## rps10 – 40S ribosomal protein S10, Salmo salar [B5DGH2]

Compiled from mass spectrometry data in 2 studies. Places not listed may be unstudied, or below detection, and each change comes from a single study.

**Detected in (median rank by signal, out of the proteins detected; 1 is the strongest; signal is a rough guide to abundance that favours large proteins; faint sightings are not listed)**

- pituitary gland — rank 1100 of 9400 (1 study)
- skin mucus — rank 540 of 860 (1 study)
- telencephalon — rank 2200 of 9700 (1 study)
- optic tectum — rank 2900 of 9400 (1 study)
- cerebellum — rank 3200 of 9300 (1 study)
- medulla oblongata — rank 3600 of 9100 (1 study)